**Drosophila melanogaster path (Proton-coupled amino acid transporter-like protein pathetic)**

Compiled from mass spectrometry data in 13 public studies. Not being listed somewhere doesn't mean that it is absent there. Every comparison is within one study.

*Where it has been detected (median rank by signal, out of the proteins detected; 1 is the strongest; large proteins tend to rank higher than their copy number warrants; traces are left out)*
• whole body — no. 1000 of 4900 (2 studies, 910 to 1100)
• head — no. 1100 of 4600 (4 studies, 620 to 1800)
• prepupa — no. 1800 of 6900 (1 study)
• flight muscle — no. 1100 of 2200 (1 study)
• male accessory gland — no. 1000 of 1600 (1 study)
• testis — no. 3500 of 5700 (1 study)

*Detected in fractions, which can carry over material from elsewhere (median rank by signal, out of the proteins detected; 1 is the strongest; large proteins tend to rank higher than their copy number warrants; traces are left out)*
• S2 cells, lipid droplets — no. 500 of 4100 (1 study)
• L2-4 cells, chromatin — no. 660 of 3400 (1 study)

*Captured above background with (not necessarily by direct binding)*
• cytosolic V5-TurboID vs lacZ without TurboID [NeutrAvidin pull-downs of biotinylated proteins from fat body of Drosophila melanogaster larvae 6 h after wing imaginal disc ablation]: 11x (n=3)
• cytosolic V5-TurboID vs lacZ without TurboID [NeutrAvidin pull-downs of biotinylated proteins from fat body of Drosophila melanogaster larvae 0 h after wing imaginal disc ablation]: 11x (n=3)
• cytosolic V5-TurboID vs lacZ without TurboID [NeutrAvidin pull-downs of biotinylated proteins from fat body of non-ablated Drosophila melanogaster larvae, sampled at the 0 h time point]: 32x (n=3)
• Golgi Mgat2-TurboID vs lacZ without TurboID [NeutrAvidin pull-downs of biotinylated proteins from fat body of non-ablated Drosophila melanogaster larvae, sampled at the 6 h time point]: quantified only in Golgi Mgat2-TurboID (n=3)
• active TurboID-Rab2 Q65L vs inactive TurboID-Rab2 S20N [streptavidin pull-downs of biotinylated proteins from flies with pan-neuronal expression of TurboID-Rab2]: 2.8x (n=4)